Aedes aegypti 5578144 – Tryptophanyl-tRNA synthetase

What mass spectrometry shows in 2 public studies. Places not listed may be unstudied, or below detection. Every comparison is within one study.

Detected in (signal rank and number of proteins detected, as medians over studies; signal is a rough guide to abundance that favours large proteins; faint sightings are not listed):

  Aag-2 cells | rank 730 of 1400 (1 study)
  Aag-2 cells (Aedes aegypti with Chikungunya virus) | rank 710 of 1300 (1 study)
  embryo (Aedes aegypti with Wolbachia pipientis) | rank 680 of 1000 (1 study)
  testis (Aedes aegypti with Wolbachia pipientis) | rank 1500 of 2400 (1 study)